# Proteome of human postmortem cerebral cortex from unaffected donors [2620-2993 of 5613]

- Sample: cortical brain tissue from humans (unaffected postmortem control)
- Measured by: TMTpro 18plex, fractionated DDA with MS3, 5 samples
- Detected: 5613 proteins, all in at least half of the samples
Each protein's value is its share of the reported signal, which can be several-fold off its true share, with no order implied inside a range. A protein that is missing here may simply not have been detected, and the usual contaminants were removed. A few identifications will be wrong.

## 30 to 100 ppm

| symbol | protein name |
| --- | --- |
| ACY1 | Aminoacylase-1 |
| ARL8A | ADP-ribosylation factor-like protein 8A |
| BTF3 | Transcription factor BTF3 |
| CACNA1B | Voltage-dependent N-type calcium channel subunit alpha-1B |
| COL18A1 | Collagen alpha-1(XVIII) chain |
| HNRNPUL1 | Heterogeneous nuclear ribonucleoprotein U-like protein 1 |
| HSPB8 | Heat shock protein beta-8 |
| MACROH2A2 | Core histone macro-H2A.2 |
| MRPL1 | Large ribosomal subunit protein uL1m |
| MTAP | S-methyl-5'-thioadenosine phosphorylase |
| NAV1 | Neuron navigator 1 |
| PAM | Peptidyl-glycine alpha-amidating monooxygenase |
| PPIL3 | Peptidyl-prolyl cis-trans isomerase-like 3 |
| PRRC2C | Protein PRRC2C |
| PSMD9 | 26S proteasome non-ATPase regulatory subunit 9 |
| RPA3 | Replication protein A 14 kDa subunit |
| U2AF1 | Splicing factor U2AF 35 kDa subunit |
| UBE4A | Ubiquitin conjugation factor E4 A |

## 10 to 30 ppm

| symbol | name |
| --- | --- |
| ABHD11 | sn-1-specific diacylglycerol lipase ABHD11 |
| ABHD12 | Lysophosphatidylserine lipase ABHD12 |
| ABHD14B | Putative protein-lysine deacylase ABHD14B |
| ABHD17B | Alpha/beta hydrolase domain-containing protein 17B |
| ABRACL | Costars family protein ABRACL |
| ABRAXAS2 | BRISC complex subunit Abraxas 2 |
| ACAN | Aggrecan core protein |
| ACAP2 | Arf-GAP with coiled-coil, ANK repeat and PH domain-containing protein 2 |
| ACIN1 | Apoptotic chromatin condensation inducer in the nucleus |
| ACOT8 | Acyl-coenzyme A thioesterase 8 |
| ACOX1 | Peroxisomal acyl-coenzyme A oxidase 1 |
| ADO | 2-aminoethanethiol dioxygenase |
| AGPAT5 | 1-acyl-sn-glycerol-3-phosphate acyltransferase epsilon |
| AGT | Angiotensinogen |
| AIDA | Axin interactor, dorsalization-associated protein |
| AIP | AH receptor-interacting protein |
| AKAP7 | A-kinase anchor protein 7 isoform gamma |
| AKR1C1 | Aldo-keto reductase family 1 member C1 |
| ALS2 | Alsin |
| ANO10 | Anoctamin-10 |
| ANP32B | Acidic leucine-rich nuclear phosphoprotein 32 family member B |
| APC | Adenomatous polyposis coli protein |
| APLP2 | Amyloid beta precursor like protein 2 |
| APOL2 | Apolipoprotein L2 |
| AQP1 | Aquaporin-1 |
| ARFIP1 | Arfaptin-1 |
| ARHGEF11 | Rho guanine nucleotide exchange factor 11 |
| ARL2 | ADP-ribosylation factor-like protein 2 |
| ATE1 | Arginyl-tRNA--protein transferase 1 |
| ATL3 | Atlastin-3 |
| ATRN | Attractin |
| ATXN2 | Ataxin-2 |
| BMPR2 | Bone morphogenetic protein receptor type-2 |
| BOLA2 | BolA-like protein 2 |
| BSCL2 | Seipin |
| BUB3 | Mitotic checkpoint protein BUB3 |
| C6orf136 | Uncharacterized protein C6orf136 |
| CAPS | Calcyphosin |
| CARHSP1 | Calcium-regulated heat-stable protein 1 |
| CARNS1 | Carnosine synthase 1 |
| CAVIN3 | Caveolae-associated protein 3 |
| CBARP | Voltage-dependent calcium channel beta subunit-associated regulatory protein |
| CCDC22 | Coiled-coil domain-containing protein 22 |
| CCDC47 | PAT complex subunit CCDC47 |
| CCDC93 | Coiled-coil domain-containing protein 93 |
| CCS | Copper chaperone for superoxide dismutase |
| CD38 | ADP-ribosyl cyclase/cyclic ADP-ribose hydrolase 1 |
| CD55 | Complement decay-accelerating factor |
| CD99 | CD99 antigen |
| CDC5L | Cell division cycle 5-like protein |
| CDH10 | Cadherin-10 |
| CDH11 | Cadherin-11 |
| CEP41 | Centrosomal protein of 41 kDa |
| CHDH | Choline dehydrogenase, mitochondrial |
| CHP1 | Calcineurin B homologous protein 1 |
| CLTCL1 | Clathrin heavy chain 2 |
| CLUH | Clustered mitochondria protein homolog |
| CLVS2 | Clavesin-2 |
| CLYBL | Citramalyl-CoA lyase, mitochondrial |
| CNPY3 | Protein canopy homolog 3 |
| CNTN4 | Contactin-4 |
| COASY | Bifunctional coenzyme A synthase |
| COMMD10 | COMM domain-containing protein 10 |
| COPS7A | COP9 signalosome complex subunit 7a |
| COPS8 | COP9 signalosome complex subunit 8 |
| COPZ1 | Coatomer subunit zeta-1 |
| COQ3 | Ubiquinone biosynthesis O-methyltransferase, mitochondrial |
| CORO7 | Coronin-7 |
| COX20 | Cytochrome c oxidase assembly protein COX20, mitochondrial |
| CRBN | Protein cereblon |
| CRIP1 | Cysteine-rich protein 1 |
| CRTC1 | CREB-regulated transcription coactivator 1 |
| CSRP3 | Cysteine and glycine-rich protein 3 |
| CTSA | Lysosomal protective protein |
| CTSH | Pro-cathepsin H |
| CYB5A | Cytochrome b5 |
| CYB5R2 | NADH-cytochrome b5 reductase 2 |
| CYP46A1 | Cholesterol 24-hydroxylase |
| DAGLA | Diacylglycerol lipase-alpha |
| DAP3 | Small ribosomal subunit protein mS29 |
| DCX | Neuronal migration protein doublecortin |
| DDI2 | Protein DDI1 homolog 2 |
| DDX46 | Probable ATP-dependent RNA helicase DDX46 |
| DES | Desmin |
| DGKA | Diacylglycerol kinase alpha |
| DHRS4 | Dehydrogenase/reductase SDR family member 4 |
| DNAJB12 | DnaJ homolog subfamily B member 12 |
| DNPH1 | 5-hydroxymethyl-dUMP N-hydrolase |
| DOCK3 | Dedicator of cytokinesis protein 3 |
| EARS2 | Nondiscriminating glutamyl-tRNA synthetase EARS2, mitochondrial |
| EIF2A | Eukaryotic translation initiation factor 2A |
| EIF2B1 | Translation initiation factor eIF2B subunit alpha |
| EIPR1 | EARP and GARP complex-interacting protein 1 |
| ELAVL3 | ELAV-like protein 3 |
| ELMO1 | Engulfment and cell motility protein 1 |
| ELMO2 | Engulfment and cell motility protein 2 |
| EML2 | Echinoderm microtubule-associated protein-like 2 |
| ENPP1 | Ectonucleotide pyrophosphatase/phosphodiesterase family member 1 |
| EPM2AIP1 | EPM2A-interacting protein 1 |
| ERAP1 | Endoplasmic reticulum aminopeptidase 1 |
| ERLEC1 | Endoplasmic reticulum lectin 1 |
| ERLIN1 | Erlin-1 |
| EWSR1 | RNA-binding protein EWS |
| EXOC6 | Exocyst complex component 6 |
| F13A1 | Coagulation factor XIII A chain |
| FAH | Fumarylacetoacetase |
| FAIM2 | Protein lifeguard 2 |
| FAM114A2 | Protein FAM114A2 |
| FAM169A | Soluble lamin-associated protein of 75 kDa |
| FAM171A2 | Protein FAM171A2 |
| FHIT | Bis(5'-adenosyl)-triphosphatase |
| FKBP2 | Peptidyl-prolyl cis-trans isomerase FKBP2 |
| FUNDC2 | FUN14 domain-containing protein 2 |
| FXR2 | RNA-binding protein FXR2 |
| GABRA2 | Gamma-aminobutyric acid receptor subunit alpha-2 |
| GALK1 | Galactokinase |
| GBA2 | Non-lysosomal glucosylceramidase |
| GDE1 | Glycerophosphodiester phosphodiesterase 1 |
| GFPT1 | Glutamine--fructose-6-phosphate aminotransferase [isomerizing] 1 |
| GGA3 | ADP-ribosylation factor-binding protein GGA3 |
| GJB6 | Gap junction beta-6 protein |
| GLYR1 | Cytokine-like nuclear factor N-PAC |
| GMDS | GDP-mannose 4,6 dehydratase |
| GNG4 | Guanine nucleotide-binding protein G(I)/G(S)/G(O) subunit gamma-4 |
| GPC1 | Glypican-1 |
| GRIN2A | Glutamate receptor ionotropic, NMDA 2A |
| H1-5 | Histone H1.5 |
| HABP4 | Intracellular hyaluronan-binding protein 4 |
| HACD2 | Very-long-chain (3R)-3-hydroxyacyl-CoA dehydratase 2 |
| HCN1 | Potassium/sodium hyperpolarization-activated cyclic nucleotide-gated channel 1 |
| HDAC6 | Protein deacetylase HDAC6 |
| HDGFL2 | Hepatoma-derived growth factor-related protein 2 |
| HMGN1 | Non-histone chromosomal protein HMG-14 |
| HRG | Histidine-rich glycoprotein |
| HSPA13 | Heat shock 70 kDa protein 13 |
| IGF2R | Cation-independent mannose-6-phosphate receptor |
| ISOC1 | Isochorismatase domain-containing protein 1 |
| ISOC2 | Isochorismatase domain-containing protein 2 |
| ITGA2 | Integrin alpha-2 |
| ITIH2 | Inter-alpha-trypsin inhibitor heavy chain H2 |
| JMJD1C | Probable JmjC domain-containing histone demethylation protein 2C |
| KATNB1 | Katanin p80 WD40 repeat-containing subunit B1 |
| KCNMA1 | Calcium-activated potassium channel subunit alpha-1 |
| KCNQ2 | Potassium voltage-gated channel subfamily KQT member 2 |
| KHDRBS3 | KH domain-containing, RNA-binding, signal transduction-associated protein 3 |
| KPNA1 | Importin subunit alpha-5 |
| LACTB | Serine beta-lactamase-like protein LACTB, mitochondrial |
| LMAN2 | Vesicular integral-membrane protein VIP36 |
| LNPEP | Leucyl-cystinyl aminopeptidase |
| LPCAT1 | Lysophosphatidylcholine acyltransferase 1 |
| LRBA | Lipopolysaccharide-responsive and beige-like anchor protein |
| LRP1B | Low-density lipoprotein receptor-related protein 1B |
| LRRTM4 | Leucine-rich repeat transmembrane neuronal protein 4 |
| LSM4 | U6 snRNA-associated Sm-like protein LSm4 |
| LYPLA1 | Acyl-protein thioesterase 1 |
| LYRM7 | Complex III assembly factor LYRM7 |
| M6PR | Cation-dependent mannose-6-phosphate receptor |
| MAGOH/MAGOHB | Protein mago nashi homolog |
| MANF | Mesencephalic astrocyte-derived neurotrophic factor |
| MAP2K6 | Dual specificity mitogen-activated protein kinase kinase 6 |
| MAP7 | Ensconsin |
| MAPK7 | Mitogen-activated protein kinase 7 |
| MFAP4 | Microfibril-associated glycoprotein 4 |
| MIEN1 | Migration and invasion enhancer 1 |
| MLF2 | Myeloid leukemia factor 2 |
| MOB1A/MOB1B | MOB kinase activator 1A |
| MON2 | Protein MON2 homolog |
| MRPL15 | Large ribosomal subunit protein uL15m |
| MTMR9 | Myotubularin-related protein 9 |
| MTURN | Maturin |
| MVD | Diphosphomevalonate decarboxylase |
| MXRA7 | Matrix-remodeling-associated protein 7 |
| MYDGF | Myeloid-derived growth factor |
| NAPEPLD | N-acyl-phosphatidylethanolamine-hydrolyzing phospholipase D |
| NASP | Nuclear autoantigenic sperm protein |
| NCKIPSD | NCK-interacting protein with SH3 domain |
| NCLN | BOS complex subunit NCLN |
| NDUFC1 | NADH dehydrogenase [ubiquinone] 1 subunit C1, mitochondrial |
| NELL2 | Protein kinase C-binding protein NELL2 |
| NEMF | Ribosome quality control complex subunit NEMF |
| NENF | Neudesin |
| NIBAN2 | Protein Niban 2 |
| NIPSNAP3B | Protein NipSnap homolog 3B |
| NKIRAS1 | NF-kappa-B inhibitor-interacting Ras-like protein 1 |
| NLGN2 | Neuroligin-2 |
| NME3 | Nucleoside diphosphate kinase 3 |
| NOP58 | Nucleolar protein 58 |
| NQO1 | NAD(P)H dehydrogenase [quinone] 1 |
| NRBP2 | Nuclear receptor-binding protein 2 |
| NUDT9 | ADP-ribose pyrophosphatase, mitochondrial |
| NUP50 | Nuclear pore complex protein Nup50 |
| OPLAH | 5-oxoprolinase |
| ORM2 | Alpha-1-acid glycoprotein 2 |
| OSBPL6 | Oxysterol-binding protein-related protein 6 |
| OXSR1 | Serine/threonine-protein kinase OSR1 |
| PARVA | Alpha-parvin |
| PBDC1 | Protein PBDC1 |
| PCSK1 | Neuroendocrine convertase 1 |
| PDE12 | 2',5'-phosphodiesterase 12 |
| PDE1C | Dual specificity calcium/calmodulin-dependent 3',5'-cyclic nucleotide phosphodiesterase 1C |
| PDE4D | 3',5'-cyclic-AMP phosphodiesterase 4D |
| PDE8B | High affinity cAMP-specific and IBMX-insensitive 3',5'-cyclic phosphodiesterase 8B |
| PDP1 | [Pyruvate dehydrogenase [acetyl-transferring]]-phosphatase 1, mitochondrial |
| PEF1 | Peflin |
| PIK3C3 | Phosphatidylinositol 3-kinase catalytic subunit type 3 |
| PITPNM2 | Membrane-associated phosphatidylinositol transfer protein 2 |
| PITPNM3 | Membrane-associated phosphatidylinositol transfer protein 3 |
| PLCXD3 | PI-PLC X domain-containing protein 3 |
| PLEKHA6 | Pleckstrin homology domain-containing family A member 6 |
| PLXNA2 | Plexin-A2 |
| PLXNB1 | Plexin-B1 |
| PMVK | Phosphomevalonate kinase |
| PNP | Purine nucleoside phosphorylase |
| PNPLA8 | Calcium-independent phospholipase A2-gamma |
| POLR2M | DNA-directed RNA polymerase II subunit GRINL1A |
| PPFIA4 | Liprin-alpha-4 |
| PPM1G | Protein phosphatase 1G |
| PPP2R2D | Serine/threonine-protein phosphatase 2A 55 kDa regulatory subunit B delta isoform |
| PPP2R5C | Serine/threonine-protein phosphatase 2A 56 kDa regulatory subunit gamma isoform |
| PPP6R2 | Serine/threonine-protein phosphatase 6 regulatory subunit 2 |
| PRAF2 | PRA1 family protein 2 |
| PRCP | Lysosomal Pro-X carboxypeptidase |
| PREB | Guanine nucleotide-exchange factor SEC12 |
| PRKAB2 | 5'-AMP-activated protein kinase subunit beta-2 |
| PRMT8 | Protein arginine N-methyltransferase 8 |
| PRXL2B | Prostamide/prostaglandin F synthase |
| PSMD5 | 26S proteasome non-ATPase regulatory subunit 5 |
| PTBP1 | Polypyrimidine tract-binding protein 1 |
| PTBP2 | Polypyrimidine tract-binding protein 2 |
| PTEN | Phosphatidylinositol 3,4,5-trisphosphate 3-phosphatase and dual-specificity protein phosphatase PTEN |
| PTP4A2 | Protein tyrosine phosphatase type IVA 2 |
| PTRH2 | Peptidyl-tRNA hydrolase 2, mitochondrial |
| PUDP | Pseudouridine-5'-phosphatase |
| PUM1 | Pumilio homolog 1 |
| PYCR3 | Pyrroline-5-carboxylate reductase 3 |
| RAB23 | Ras-related protein Rab-23 |
| RAB24 | Ras-related protein Rab-24 |
| RAB27B | Ras-related protein Rab-27B |
| RAB2B | Ras-related protein Rab-2B |
| RAB31 | Ras-related protein Rab-31 |
| RALGAPA1 | Ral GTPase-activating protein subunit alpha-1 |
| RAP1B/RAP1BL | Ras-related protein Rap-1b |
| RASA2 | Ras GTPase-activating protein 2 |
| RB1CC1 | RB1-inducible coiled-coil protein 1 |
| RBBP9 | Serine hydrolase RBBP9 |
| RBM15 | RNA-binding protein 15 |
| RDH13 | Retinol dehydrogenase 13 |
| REPS2 | RalBP1-associated Eps domain-containing protein 2 |
| REXO2 | Oligoribonuclease, mitochondrial |
| RFK | Riboflavin kinase |
| RGS17 | Regulator of G-protein signaling 17 |
| RGS7BP | Regulator of G-protein signaling 7-binding protein |
| RHOC | Rho-related GTP-binding protein RhoC |
| RIC8A | Chaperone Ric-8A |
| RNASE1 | Ribonuclease pancreatic |
| RNF40 | E3 ubiquitin-protein ligase BRE1B |
| RPA2 | Replication protein A 32 kDa subunit |
| RPE | Ribulose-phosphate 3-epimerase |
| RPL27A | Large ribosomal subunit protein uL15 |
| RPL37A | Large ribosomal subunit protein eL43 |
| RPS26/RPS26P11 | Small ribosomal subunit protein eS26 |
| RPTOR | Regulatory-associated protein of mTOR |
| RRAGA/RRAGB | Ras-related GTP-binding protein A |
| RRAGC | Ras-related GTP-binding protein C |
| RRAS | Ras-related protein R-Ras |
| RRAS2 | Ras-related protein R-Ras2 |
| S100A10 | Protein S100-A10 |
| S100A8 | Protein S100-A8 |
| SAP18 | Histone deacetylase complex subunit SAP18 |
| SARNP | SAP domain-containing ribonucleoprotein |
| SCRN2 | Secernin-2 |
| SCRN3 | Secernin-3 |
| SCYL2 | SCY1-like protein 2 |
| SDHC | Succinate dehydrogenase cytochrome b560 subunit, mitochondrial |
| SDR39U1 | Epimerase family protein SDR39U1 |
| SEC24B | Protein transport protein Sec24B |
| SEL1L | Protein sel-1 homolog 1 |
| SERPING1 | Plasma protease C1 inhibitor |
| SESTD1 | SEC14 domain and spectrin repeat-containing protein 1 |
| SF1 | Splicing factor 1 |
| SHFL | Shiftless antiviral inhibitor of ribosomal frameshifting protein |
| SHISA7 | Protein shisa-7 |
| SHOC2 | Leucine-rich repeat protein SHOC-2 |
| SHROOM2 | Protein Shroom2 |
| SIAE | Sialate O-acetylesterase |
| SIRT5 | NAD-dependent protein deacylase sirtuin-5, mitochondrial |
| SLC14A1 | Urea transporter 1 |
| SLC16A1 | Monocarboxylate transporter 1 |
| SLC16A7 | Monocarboxylate transporter 2 |
| SLC25A20 | Mitochondrial carnitine/acylcarnitine carrier protein |
| SLC25A27 | Mitochondrial uncoupling protein 4 |
| SLC27A1 | Long-chain fatty acid transport protein 1 |
| SLC6A11 | Sodium- and chloride-dependent GABA transporter 3 |
| SLC9A6 | Sodium/hydrogen exchanger 6 |
| SLMAP | Sarcolemmal membrane-associated protein |
| SMC1A | Structural maintenance of chromosomes protein 1A |
| SMC3 | Structural maintenance of chromosomes protein 3 |
| SMCHD1 | Structural maintenance of chromosomes flexible hinge domain-containing protein 1 |
| SMPD3 | Sphingomyelin phosphodiesterase 3 |
| SNRNP70 | U1 small nuclear ribonucleoprotein 70 kDa |
| SNRPD3 | Small nuclear ribonucleoprotein Sm D3 |
| SPG7 | Mitochondrial inner membrane m-AAA protease component paraplegin |
| SRRT | Serrate RNA effector molecule homolog |
| SRSF2 | Serine/arginine-rich splicing factor 2 |
| SRSF6 | Serine/arginine-rich splicing factor 6 |
| SSR3 | Translocon-associated protein subunit gamma |
| STAMBP | STAM-binding protein |
| STK38L | Serine/threonine-protein kinase 38-like |
| STRN3 | Striatin-3 |
| STT3A | Dolichyl-diphosphooligosaccharide--protein glycosyltransferase subunit STT3A |
| SUGP2 | SURP and G-patch domain-containing protein 2 |
| SUOX | Sulfite oxidase, mitochondrial |
| SUSD2 | Sushi domain-containing protein 2 |
| SYNGR3 | Synaptogyrin-3 |
| SYT3 | Synaptotagmin-3 |
| SYT5 | Synaptotagmin-5 |
| TACO1 | Translational activator of cytochrome c oxidase 1 |
| TANGO2 | Transport and Golgi organization protein 2 homolog |
| TATDN1 | Deoxyribonuclease TATDN1 |
| TBC1D15 | TBC1 domain family member 15 |
| TBC1D23 | TBC1 domain family member 23 |
| TBC1D9B | TBC1 domain family member 9B |
| TBL1XR1/TBL1X | F-box-like/WD repeat-containing protein TBL1XR1 |
| TBRG4 | FAST kinase domain-containing protein 4 |
| TCP11L1 | T-complex protein 11-like protein 1 |
| TECPR1 | Tectonin beta-propeller repeat-containing protein 1 |
| THYN1 | Thymocyte nuclear protein 1 |
| TIAL1 | Nucleolysin TIAR |
| TIMM8A | Mitochondrial import inner membrane translocase subunit Tim8 A |
| TM9SF2 | Transmembrane 9 superfamily member 2 |
| TMED7 | Transmembrane emp24 domain-containing protein 7 |
| TMEM132A | Transmembrane protein 132A |
| TMEM245 | Transmembrane protein 245 |
| TMX4 | Thioredoxin-related transmembrane protein 4 |
| TOR1AIP1 | Torsin-1A-interacting protein 1 |
| TP53I3 | Quinone oxidoreductase PIG3 |
| TRAPPC10 | Trafficking protein particle complex subunit 10 |
| TRIM9 | E3 ubiquitin-protein ligase TRIM9 |
| TRMT1 | tRNA (guanine(26)-N(2))-dimethyltransferase |
| TSTD1 | Thiosulfate:glutathione sulfurtransferase |
| TTPAL | Alpha-tocopherol transfer protein-like |
| TUBGCP4 | Gamma-tubulin complex component 4 |
| UBE2Z | Ubiquitin-conjugating enzyme E2 Z |
| UBFD1 | Ubiquitin domain-containing protein UBFD1 |
| UBQLN1 | Ubiquilin-1 |
| UMPS | Uridine 5'-monophosphate synthase |
| USP10 | Ubiquitin carboxyl-terminal hydrolase 10 |
| USP11 | Ubiquitin carboxyl-terminal hydrolase 11 |
| USP47 | Ubiquitin carboxyl-terminal hydrolase 47 |
| USP8 | Ubiquitin carboxyl-terminal hydrolase 8 |
| VAMP1 | Vesicle-associated membrane protein 1 |
| VIPAS39 | Spermatogenesis-defective protein 39 homolog |
| VPS33A | Vacuolar protein sorting-associated protein 33A |
| VPS51 | Vacuolar protein sorting-associated protein 51 homolog |
| WDFY3 | WD repeat and FYVE domain-containing protein 3 |
| ZRANB2 | Zinc finger Ran-binding domain-containing protein 2 |